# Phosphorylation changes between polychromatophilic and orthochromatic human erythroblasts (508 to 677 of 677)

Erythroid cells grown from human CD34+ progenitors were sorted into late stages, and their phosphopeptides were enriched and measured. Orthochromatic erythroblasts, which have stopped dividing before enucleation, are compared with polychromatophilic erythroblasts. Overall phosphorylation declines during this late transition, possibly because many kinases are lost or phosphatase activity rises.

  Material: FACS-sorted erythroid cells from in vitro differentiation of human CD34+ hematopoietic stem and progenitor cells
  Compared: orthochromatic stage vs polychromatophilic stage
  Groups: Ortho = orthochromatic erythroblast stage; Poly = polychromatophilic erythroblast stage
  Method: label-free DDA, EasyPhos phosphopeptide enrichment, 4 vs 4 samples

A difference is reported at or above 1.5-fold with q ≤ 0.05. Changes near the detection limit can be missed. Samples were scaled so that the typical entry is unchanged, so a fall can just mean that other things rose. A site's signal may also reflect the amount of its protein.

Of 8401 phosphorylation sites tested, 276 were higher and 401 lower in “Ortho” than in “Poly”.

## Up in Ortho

| gene | site | accession | protein | fold change | same direction in |
| --- | --- | --- | --- | --- | --- |
| PI4K2B | S17 | Q8TCG2 | Phosphatidylinositol 4-kinase type 2-beta | 1.9x | 4/4 |
| RRM2 | T33 | P31350 | Ribonucleoside-diphosphate reductase subunit M2 | 1.9x | 4/4 |
| CIC | S776 and/or S780 | Q96RK0 | Protein capicua homolog | 1.9x | 3/3 |
| PCYT1A | S315 | P49585 | Choline-phosphate cytidylyltransferase A | 1.9x | 4/4 |
| GAB1 | S389 | Q13480 | GRB2-associated-binding protein 1 | 1.9x | 4/4 |
| ATG9A | S656 | Q7Z3C6 | Autophagy-related protein 9A | 1.9x | 4/4 |
| ISCU | S14 and/or S20 | Q9H1K1 | Iron-sulfur cluster assembly enzyme ISCU | 1.9x | 4/4 |
| ADD1 | S600 | P35611 | Alpha-adducin | 1.9x | 4/4 |
| MARK3 | S383 | P27448 | MAP/microtubule affinity-regulating kinase 3 | 1.9x | 4/4 |
| TOM1 | S355 | O60784 | Target of Myb1 membrane trafficking protein | 1.9x | 4/4 |
| PCYT1A | S319 | P49585 | Choline-phosphate cytidylyltransferase A | 1.8x | 4/4 |
| EXOC1 | S501 | Q9NV70 | Exocyst complex component 1 | 1.8x | 4/4 |
| TLK2 | S115 | Q86UE8 | Serine/threonine-protein kinase tousled-like 2 | 1.8x | 3/3 |
| KIAA0930 | S304 | Q6ICG6 | Uncharacterized protein KIAA0930 | 1.8x | 4/4 |
| TLN2 | T1843 | Q9Y4G6 | Talin-2 | 1.8x | 4/4 |
| AGFG1 | S167 | P52594 | Arf-GAP domain and FG repeat-containing protein 1 | 1.8x | 4/4 |
| DCAF6 | S336 | Q58WW2 | DDB1- and CUL4-associated factor 6 | 1.8x | 4/4 |
| LARP4 | S643 | Q71RC2 | La-related protein 4 | 1.8x | 4/4 |
| HUWE1 | S1907 | Q7Z6Z7 | E3 ubiquitin-protein ligase HUWE1 | 1.8x | 4/4 |
| RBMX/RBMXL1/RBMXL2/… | S58 | P38159 | RNA-binding motif protein, X chromosome | 1.7x | 4/4 |
| STOML2 | T327 | Q9UJZ1 | Stomatin-like protein 2, mitochondrial | 1.7x | 4/4 |
| SNX2 | S119 | O60749 | Sorting nexin-2 | 1.7x | 4/4 |
| NUP98 | S612 | P52948 | Nuclear pore complex protein Nup98-Nup96 | 1.6x | 4/4 |

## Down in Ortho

| gene | site | accession | description | fold change | same direction in |
| --- | --- | --- | --- | --- | --- |
| LYL1 | S276 | P12980 | Protein lyl-1 | 3x | 4/4 |
| TOP2A | S1213 | P11388 | DNA topoisomerase 2-alpha | 3x | 4/4 |
| CLASP2 | S360 | O75122 | CLIP-associating protein 2 | 3x | 2/2 |
| KPNA2 | S62 | P52292 | Importin subunit alpha-1 | 3x | 4/4 |
| E2F8 | S413 | A0AVK6 | Transcription factor E2F8 | 3x | 3/3 |
| MKI67 | S1679 | P46013 | Proliferation marker protein Ki-67 | 2.9x | 4/4 |
| KIFC1 | S6 | Q9BW19 | Kinesin-like protein KIFC1 | 2.9x | 4/4 |
| MCM2 | S31 | P49736 | DNA replication licensing factor MCM2 | 2.9x | 3/3 |
| CHAMP1 | S627 | Q96JM3 | Chromosome alignment-maintaining phosphoprotein 1 | 2.9x | 4/4 |
| LIG1 | S201 | P18858 | DNA ligase 1 | 2.9x | 4/4 |
| ADD2 | S613 | P35612 | Beta-adducin | 2.9x | 4/4 |
| COPA | S402 | P53621 | Coatomer subunit alpha | 2.8x | 4/4 |
| CHAF1B | T433 | Q13112 | Chromatin assembly factor 1 subunit B | 2.8x | 2/2 |
| RB1 | S249 | P06400 | Retinoblastoma-associated protein | 2.8x | 4/4 |
| ZNF106 | S590 and/or S595 | Q9H2Y7 | Zinc finger protein 106 | 2.8x | 3/3 |
| AKAP10 | S52 | O43572 | A-kinase anchor protein 10, mitochondrial | 2.8x | 4/4 |
| FOXK1 | S416 | P85037 | Forkhead box protein K1 | 2.8x | 4/4 |
| DIAPH3 | S1093 | Q9NSV4 | Protein diaphanous homolog 3 | 2.8x | 3/3 |
| JADE1 | S743 | Q6IE81 | Protein Jade-1 | 2.8x | 2/2 |
| TIMELESS | S1173 | Q9UNS1 | Protein timeless homolog | 2.8x | 3/3 |
| NASP | T490 | P49321 | Nuclear autoantigenic sperm protein | 2.8x | 3/3 |
| EFHD2 | S74 | Q96C19 | EF-hand domain-containing protein D2 | 2.8x | 4/4 |
| BRCA1 | S1342 | P38398 | Breast cancer type 1 susceptibility protein | 2.8x | 3/3 |
| C8orf88 | S70 | P0DMB2 | Uncharacterized protein C8orf88 | 2.8x | 2/2 |
| FOXK1 | S420 | P85037 | Forkhead box protein K1 | 2.8x | 4/4 |
| ZNF318 | S2243 | Q5VUA4 | Zinc finger protein 318 | 2.8x | 4/4 |
| ATAT1 | S272 | Q5SQI0 | Alpha-tubulin N-acetyltransferase 1 | 2.8x | 3/3 |
| TERF2 | S365 | Q15554 | Telomeric repeat-binding factor 2 | 2.8x | 4/4 |
| NASP | S127 | P49321 | Nuclear autoantigenic sperm protein | 2.7x | 2/2 |
| MIS18BP1 | T147 | Q6P0N0 | Mis18-binding protein 1 | 2.7x | 2/2 |
| SPECC1L | S832 | Q69YQ0 | Cytospin-A | 2.7x | 3/3 |
| DOT1L | S374 | Q8TEK3 | Histone-lysine N-methyltransferase, H3 lysine-79 specific | 2.7x | 4/4 |
| MACIR | S25 | Q96GV9 | Macrophage immunometabolism regulator | 2.7x | 4/4 |
| ANK1 | T1684 | P16157 | Ankyrin-1 | 2.7x | 3/3 |
| DBF4 | S381 | Q9UBU7 | Protein DBF4 homolog A | 2.7x | 4/4 |
| SLTM | S553 | Q9NWH9 | SAFB-like transcription modulator | 2.6x | 4/4 |
| BACC1 | S96 | Q8IXM2 | BPTF-associated chromatin complex component 1 | 2.6x | 4/4 |
| NSD2 | S437 | O96028 | Histone-lysine N-methyltransferase NSD2 | 2.6x | 3/3 |
| BCL11A | S630 | Q9H165 | BCL11 transcription factor A | 2.6x | 4/4 |
| LBH | S34 | Q53QV2 | Protein LBH | 2.6x | 4/4 |
| CHAF1B | S410 | Q13112 | Chromatin assembly factor 1 subunit B | 2.6x | 3/3 |
| BAZ1A | S1417 | Q9NRL2 | Bromodomain adjacent to zinc finger domain protein 1A | 2.6x | 2/2 |
| INCENP | T424 | Q9NQS7 | Inner centromere protein | 2.6x | 4/4 |
| LIN54 | S276 | Q6MZP7 | Protein lin-54 homolog | 2.6x | 3/3 |
| KLF16 | S99 | Q9BXK1 | Krueppel-like factor 16 | 2.6x | 3/3 |
| CRACD | S975 | Q6ZU35 | Capping protein-inhibiting regulator of actin dynamics | 2.6x | 4/4 |
| CRACD | T971 | Q6ZU35 | Capping protein-inhibiting regulator of actin dynamics | 2.6x | 3/3 |
| ESCO2 | S244 | Q56NI9 | N-acetyltransferase ESCO2 | 2.6x | 4/4 |
| CHAF1B | S429 | Q13112 | Chromatin assembly factor 1 subunit B | 2.6x | 4/4 |
| LRWD1 | S243 | Q9UFC0 | Leucine-rich repeat and WD repeat-containing protein 1 | 2.6x | 4/4 |
| HDAC7 | S486 | Q8WUI4 | Histone deacetylase 7 | 2.5x | 2/2 |
| OFD1 | S669 | O75665 | Centriole and centriolar satellite protein OFD1 | 2.5x | 4/4 |
| VRK3 | S115 and/or S122 | Q8IV63 | Serine/threonine-protein kinase VRK3 | 2.5x | 3/3 |
| CEP43 | S152 | O95684 | Centrosomal protein 43 | 2.5x | 3/3 |
| ZRANB2 | S181 | O95218 | Zinc finger Ran-binding domain-containing protein 2 | 2.5x | 4/4 |
| BRIP1 | S990 | Q9BX63 | Fanconi anemia group J protein | 2.5x | 2/2 |
| HTT | S1199 | P42858 | Huntingtin | 2.5x | 4/4 |
| NUP214 | S1963 | P35658 | Nuclear pore complex protein Nup214 | 2.5x | 3/3 |
| UTP20 | T1741 | O75691 | Small subunit processome component 20 homolog | 2.5x | 4/4 |
| DDX21 | S121 | Q9NR30 | Nucleolar RNA helicase 2 | 2.5x | 4/4 |
| CLUH | S664 | O75153 | Clustered mitochondria protein homolog | 2.5x | 4/4 |
| ZC3HC1 | S335 | Q86WB0 | Zinc finger C3HC-type protein 1 | 2.5x | 4/4 |
| MSH6 | S14 | P52701 | DNA mismatch repair protein Msh6 | 2.5x | 4/4 |
| ARHGAP11A | S285 | Q6P4F7 | Rho GTPase-activating protein 11A | 2.5x | 3/3 |
| DNM1L | S616 | O00429 | Dynamin-1-like protein | 2.5x | 4/4 |
| BAZ2A | S1783 | Q9UIF9 | Bromodomain adjacent to zinc finger domain protein 2A | 2.5x | 4/4 |
| CENPC | S773 | Q03188 | Centromere protein C | 2.4x | 4/4 |
| PBRM1 | S636 | Q86U86 | Protein polybromo-1 | 2.4x | 3/3 |
| SP2 | S78 | Q02086 | Transcription factor Sp2 | 2.4x | 4/4 |
| RBM25 | S683 | P49756 | RNA-binding protein 25 | 2.4x | 2/2 |
| GOLGA4 | S71 | Q13439 | Golgin subfamily A member 4 | 2.4x | 4/4 |
| CENPC | S679 | Q03188 | Centromere protein C | 2.4x | 4/4 |
| LMNB1 | S284 | P20700 | Lamin-B1 | 2.4x | 2/2 |
| CENPC | S684 | Q03188 | Centromere protein C | 2.4x | 4/4 |
| PAXX | S148 | Q9BUH6 | Protein PAXX | 2.4x | 3/3 |
| GSE1 | S857 | Q14687 | Genetic suppressor element 1 | 2.4x | 3/3 |
| ZMYND8 | S547 | Q9ULU4 | MYND-type zinc finger-containing chromatin reader ZMYND8 | 2.4x | 4/4 |
| NOL8 | S378 | Q76FK4 | Nucleolar protein 8 | 2.3x | 4/4 |
| EIF4B | S219 | P23588 | Eukaryotic translation initiation factor 4B | 2.3x | 3/3 |
| SRPK2 | S494 | P78362 | SRSF protein kinase 2 | 2.3x | 4/4 |
| KDM3A | S264 | Q9Y4C1 | Lysine-specific demethylase 3A | 2.3x | 4/4 |
| IRF2BPL | S662 | Q9H1B7 | Probable E3 ubiquitin-protein ligase IRF2BPL | 2.3x | 4/4 |
| ZC3HC1 | S321 | Q86WB0 | Zinc finger C3HC-type protein 1 | 2.3x | 3/3 |
| BCL11A | S625 | Q9H165 | BCL11 transcription factor A | 2.3x | 4/4 |
| MCM4 | S131 | P33991 | DNA replication licensing factor MCM4 | 2.3x | 4/4 |
| PARN | S557 | O95453 | Poly(A)-specific ribonuclease PARN | 2.3x | 4/4 |
| ILF3 | S812 | Q12906 | Interleukin enhancer-binding factor 3 | 2.3x | 3/3 |
| NOP14 | S349 | P78316 | Nucleolar protein 14 | 2.3x | 4/4 |
| BRMS1L | S197 | Q5PSV4 | Breast cancer metastasis-suppressor 1-like protein | 2.3x | 4/4 |
| LENG8 | S351 | Q96PV6 | Leukocyte receptor cluster member 8 | 2.3x | 3/3 |
| PABIR2 | S137 and/or S141 | Q7Z309 | PABIR family member 2 | 2.3x | 4/4 |
| NOL8 | T381 | Q76FK4 | Nucleolar protein 8 | 2.3x | 4/4 |
| DSN1 | S331 | Q9H410 | Kinetochore-associated protein DSN1 homolog | 2.3x | 3/3 |
| SRRM2 | S424 | Q9UQ35 | Serine/arginine repetitive matrix protein 2 | 2.3x | 4/4 |
| ATAT1 | S276 | Q5SQI0 | Alpha-tubulin N-acetyltransferase 1 | 2.2x | 3/3 |
| INCENP | S263 | Q9NQS7 | Inner centromere protein | 2.2x | 4/4 |
| ZNF318 | S89 and/or S91 | Q5VUA4 | Zinc finger protein 318 | 2.2x | 3/3 |
| TJP2 | T1027 | Q9UDY2 | Tight junction protein 2 | 2.2x | 3/3 |
| VCPIP1 | T761 | Q96JH7 | Deubiquitinating protein VCPIP1 | 2.2x | 3/3 |
| MELK | S505 | Q14680 | Maternal embryonic leucine zipper kinase | 2.2x | 4/4 |
| CHAMP1 | S632 | Q96JM3 | Chromosome alignment-maintaining phosphoprotein 1 | 2.2x | 4/4 |
| NUP98 | S679 | P52948 | Nuclear pore complex protein Nup98-Nup96 | 2.2x | 2/2 |
| RGPD4/RGPD5/RGPD8 | S789 | Q7Z3J3 | RanBP2-like and GRIP domain-containing protein 4 | 2.2x | 3/3 |
| PAICS | S27 | P22234 | Bifunctional phosphoribosylaminoimidazole carboxylase/phosphoribosylaminoimidazole succinocarboxamide synthetase | 2.2x | 3/3 |
| KIF22 | S543 | Q14807 | Kinesin-like protein KIF22 | 2.2x | 4/4 |
| RLF | S632 | Q13129 | Zinc finger protein Rlf | 2.2x | 3/3 |
| ATAD5 | S817 | Q96QE3 | ATPase family AAA domain-containing protein 5 | 2.1x | 4/4 |
| EHBP1 | S1058 | Q8NDI1 | EH domain-binding protein 1 | 2.1x | 4/4 |
| TEX2 | S798 | Q8IWB9 | Testis-expressed protein 2 | 2.1x | 3/3 |
| TMPO | S351 | P42166 | Lamina-associated polypeptide 2, isoform alpha | 2.1x | 4/4 |
| HAPSTR1 | S167 | Q14CZ0 | HUWE1-associated protein modifying stress responses 1 | 2.1x | 2/2 |
| KLF13 | S162 | Q9Y2Y9 | Krueppel-like factor 13 | 2.1x | 3/3 |
| SKA3 | S155 | Q8IX90 | Spindle and kinetochore-associated protein 3 | 2.1x | 4/4 |
| INTS10 | S231 | Q9NVR2 | Integrator complex subunit 10 | 2.1x | 4/4 |
| TP53BP1 | S1028 | Q12888 | TP53-binding protein 1 | 2.1x | 3/3 |
| LIG3 | S242 | P49916 | DNA ligase 3 | 2.1x | 4/4 |
| ESCO2 | S312 | Q56NI9 | N-acetyltransferase ESCO2 | 2.1x | 4/4 |
| NOL8 | S890 | Q76FK4 | Nucleolar protein 8 | 2.1x | 4/4 |
| RAD18 | S471 | Q9NS91 | E3 ubiquitin-protein ligase RAD18 | 2x | 4/4 |
| GLI4 | S86 | P10075 | Zinc finger protein GLI4 | 2x | 4/4 |
| DNMT1 | S714 | P26358 | DNA (cytosine-5)-methyltransferase 1 | 2x | 4/4 |
| PCM1 | S69 | Q15154 | Pericentriolar material 1 protein | 2x | 3/3 |
| NOL8 | T888 | Q76FK4 | Nucleolar protein 8 | 2x | 4/4 |
| PPP4R3A | S777 | Q6IN85 | Serine/threonine-protein phosphatase 4 regulatory subunit 3A | 2x | 4/4 |
| ADD2 | S697 | P35612 | Beta-adducin | 2x | 4/4 |
| GSE1 | S826 | Q14687 | Genetic suppressor element 1 | 2x | 4/4 |
| IBTK | S1045 | Q9P2D0 | Inhibitor of Bruton tyrosine kinase | 2x | 4/4 |
| ZFPM1 | S909 | Q8IX07 | Zinc finger protein ZFPM1 | 2x | 4/4 |
| BRCA1 | S114 | P38398 | Breast cancer type 1 susceptibility protein | 2x | 4/4 |
| ADD2 | S693 | P35612 | Beta-adducin | 2x | 4/4 |
| GSE1 | S828 | Q14687 | Genetic suppressor element 1 | 2x | 4/4 |
| MKI67 | S1071 | P46013 | Proliferation marker protein Ki-67 | 2x | 3/3 |
| ARVCF | S203 | O00192 | Splicing regulator ARVCF | 1.9x | 4/4 |
| BAZ1A | S1413 | Q9NRL2 | Bromodomain adjacent to zinc finger domain protein 1A | 1.9x | 4/4 |
| GIGYF1 | S24 | O75420 | GRB10-interacting GYF protein 1 | 1.9x | 3/3 |
| GIGYF1 | S28 | O75420 | GRB10-interacting GYF protein 1 | 1.9x | 3/3 |
| TEX2 | S801 | Q8IWB9 | Testis-expressed protein 2 | 1.9x | 3/3 |
| ZNF335 | S976 | Q9H4Z2 | Zinc finger protein 335 | 1.8x | 4/4 |
| BOD1L1 | S3019 | Q8NFC6 | Biorientation of chromosomes in cell division protein 1-like 1 | 1.8x | 4/4 |
| PHF3 | S1133 | Q92576 | PHD finger protein 3 | 1.8x | 4/4 |
| ZFPM1 | S901 | Q8IX07 | Zinc finger protein ZFPM1 | 1.8x | 4/4 |
| SUV39H2 | S381 | Q9H5I1 | Histone-lysine N-methyltransferase SUV39H2 | 1.7x | 4/4 |
| SUV39H2 | S384 | Q9H5I1 | Histone-lysine N-methyltransferase SUV39H2 | 1.7x | 4/4 |
| TASOR | S1103 | Q9UK61 | Protein TASOR | 1.7x | 4/4 |
| POLR1G | S359 | O15446 | DNA-directed RNA polymerase I subunit RPA34 | 1.7x | 4/4 |
| RRP1B | S513 | Q14684 | Ribosomal RNA processing protein 1 homolog B | 1.7x | 4/4 |
| ADNP | S709 | Q9H2P0 | Activity-dependent neuroprotector homeobox protein | 1.6x | 4/4 |